Title: PE P-14:0_22:4

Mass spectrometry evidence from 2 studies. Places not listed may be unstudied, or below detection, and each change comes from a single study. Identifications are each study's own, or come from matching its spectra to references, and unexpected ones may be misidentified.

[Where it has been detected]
* U2OS cells (Homo sapiens) — 1 study
* mPDAC1 cells (Mus musculus) — 1 study
* pancreatic cancer cells (Mus musculus) — 1 study